**Canis lupus MYH9, Myosin-9**

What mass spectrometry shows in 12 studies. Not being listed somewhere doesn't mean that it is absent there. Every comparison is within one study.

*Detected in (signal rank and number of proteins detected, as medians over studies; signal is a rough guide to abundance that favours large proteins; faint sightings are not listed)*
MDCK cells (Canis lupus familiaris with Influenza A virus); #10 of 1300 (1 study)
SI-6 cells (Canis lupus familiaris with Influenza A virus); #13 of 1300 (1 study)
mammary tumor; #24 of 2000 (1 study)
endothelial colony-forming cells; #100 of 7200 (1 study)
MDCK cells; #230 of 740 (1 study)

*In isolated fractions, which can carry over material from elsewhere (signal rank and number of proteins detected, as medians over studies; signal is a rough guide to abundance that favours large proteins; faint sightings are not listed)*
MDCK cells, extracellular vesicles; #10 of 680 (2 studies, 4 to 17)
adipose-derived mesenchymal stem cells, culture medium; #13 of 580 (2 studies, 9 to 17)
ileum, mucus; #88 of 3100 (1 study)
distal colon, mucus; #97 of 3600 (1 study)
jejunum, mucus; #100 of 3500 (1 study)
cecum, mucus; #96 of 2700 (1 study)
duodenum, mucus; #120 of 3300 (1 study)
proximal colon, mucus; #120 of 3200 (1 study)
dog uterine stromal cells, extracellular vesicles; #190 of 2200 (1 study)
bone marrow mesenchymal stem cells, culture medium; #150 of 560 (1 study)

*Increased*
cancer-associated stroma vs matched normal stroma — laser-capture microdissected stroma of canine simple mammary carcinoma tissue — 2.7x (n=14)